**RPLP0 – 60S acidic ribosomal protein P0, Chlorocebus sabaeus**

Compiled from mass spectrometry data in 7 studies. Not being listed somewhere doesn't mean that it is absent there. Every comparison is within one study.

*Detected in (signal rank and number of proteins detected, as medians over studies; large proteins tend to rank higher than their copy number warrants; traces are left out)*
• COS-7 cells; #100 of 7900 (1 study)
• Vero E6 cells (Chlorocebus sabaeus with Severe acute respiratory syndrome coronavirus 2); #190 of 2900 (6 studies, 74 to 1500)
• Vero E6 cells; #1200 of 5100 (2 studies, 690 to 1800)